# Mus musculus Appbp2 (Amyloid protein-binding protein 2) [Q9DAX9]

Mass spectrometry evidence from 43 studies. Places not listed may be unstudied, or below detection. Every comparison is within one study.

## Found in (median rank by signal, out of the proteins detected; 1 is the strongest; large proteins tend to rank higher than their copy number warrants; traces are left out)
- small intestine; rank 2400 of 6900 (1 study)
- hippocampal neurons; rank 3000 of 8000 (1 study)
- primary neurons; rank 3300 of 9200 (1 study)
- B16-F10 cells; rank 3400 of 7400 (1 study)
- Hepa 1-6 cells; rank 3600 of 7800 (1 study)
- IMG microglial cells; rank 3800 of 8300 (1 study)
- activated CD4+ T cells; rank 3200 of 4800 (1 study)
- bone marrow inflammatory monocytes; rank 3800 of 6700 (1 study)
- blood progenitor cells; rank 4400 of 8300 (1 study)
- spermatocytes; rank 4200 of 7000 (1 study)
- ML-1 cells; rank 4300 of 7000 (1 study)
- somites; rank 4500 of 7500 (1 study)
- embryonic stem cells; rank 4600 of 7700 (2 studies, 4000 to 5100)
- retina; rank 4500 of 7300 (1 study)
- bone marrow-derived macrophages; rank 4700 of 7800 (1 study)
- CD8+ T cells; rank 4600 of 7200 (2 studies, 4100 to 5100)
- testis; rank 5300 of 9600 (2 studies, 4900 to 5800)
- hippocampus; rank 5200 of 8400 (1 study)
- B cells; rank 4900 of 7500 (1 study)
- posterior presomitic mesoderm; rank 5000 of 7400 (1 study)
- brain; rank 5800 of 9700 (2 studies, 5000 to 6500)
- liver; rank 5800 of 9600 (2 studies, 4300 to 7300)
- anterior presomitic mesoderm; rank 5100 of 7500 (1 study)
- spinal cord stem cell cultures; rank 5300 of 7700 (1 study)
- subcutaneous adipose tissue; rank 5600 of 8700 (1 study)
- embryonic fibroblasts; rank 5900 of 8900 (2 studies)
- kidney glomerulus; rank 5900 of 8800 (1 study)
- visceral adipose tissue; rank 6000 of 8700 (1 study)
- kidney; rank 6900 of 11000 (1 study)

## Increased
- LPS + IL-4 stimulation vs naive — primary B cells from mouse lymph nodes, activated in culture — quantified only in LPS + IL-4 (n=3)
- CD3/CD28 activation for 24 h vs non-stimulated, empty vector — primary CD4+ T cells from mice transduced with an empty vector — 1.9× (n=4)
- CD3/CD28 activation for 48 h vs non-stimulated, empty vector — primary CD4+ T cells from mice transduced with an empty vector — 1.9× (n=4)
- CD3/CD28 stimulation for 48 h vs not stimulated, Foxk1 knockout — CD8+ T cells from wild-type mice — 2× (n=4)
- Clpp knockout vs control, both with non-targeting siRNA — immortalized mouse embryonic fibroblasts — quantified only in CLPP KO (n=3)
- Lonp1 siRNA knockdown (48 h) vs non-targeting siRNA — immortalized mouse embryonic fibroblasts — quantified only in LONP1 KD (n=3)
- 48 h vs 0 h — mouse embryonic stem cell-derived gastruloids — 1.7× (n=3)
- LPS (24 h) vs untreated, in MARCKS knockout cells — immortalized mouse macrophages with CRISPR MARCKS knockout — quantified only in KO LPS 24 h (n=3)
- ethanol vs untreated, in wild-type cells — mouse kidney medullary (KM) cells — quantified only in WT EtOH (n=3)

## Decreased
- Myc knockout vs control — splenic follicular B cells from mice, sorted and activated in culture with anti-IgM and IL-4 for 24 h — 2.3× (n=3)
- 4 weeks vs 1 week of age — brain of C57BL/6J mice — 1.5× (n=9)
- high-fat diet vs normal chow diet — interscapular brown adipose tissue of mice — 1.4× (n=4)
- 200 nM halofuginone (5 h) vs untreated, in eIF2α A/A cells — mouse embryonic fibroblasts with non-phosphorylatable eIF2α (S51A, A/A) — 1.4× (n=2)
- 4F mini-oocytes (day 21) vs in vivo fully grown oocytes — oocyte-like cells (mini-oocytes) induced in culture from mouse embryonic stem cells vs fully grown oocytes collected from ovaries of mice — 1.9× (n=3)
- zygotene vs leptotene spermatocytes — sorted male germ cells from mouse testis — 2.2× (n=3)
- fluvastatin pre-treatment vs none, both LPS + IL-4 in cholesterol-free medium — splenic B cells from adult C57BL/6J mice — 1.8× (n=4)

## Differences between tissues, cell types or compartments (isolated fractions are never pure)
- dorsal spinal cord vs dorsal root ganglia — Mus musculus — quantified only in Spinal cord (n=6)
- nucleus vs cytosol — mouse neural stem cells — 1.7× lower (n=4)